Cavia porcellus Thy-1 Thy-1 protein

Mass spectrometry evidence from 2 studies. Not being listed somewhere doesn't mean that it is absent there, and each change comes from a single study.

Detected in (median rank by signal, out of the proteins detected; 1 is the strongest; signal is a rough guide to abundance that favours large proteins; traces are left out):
  cochlea; rank 680 of 1300 (1 study)
  sclera; rank 2000 of 6100 (1 study)
  retina; rank 2800 of 6600 (1 study)
  choroid; rank 2900 of 6700 (1 study)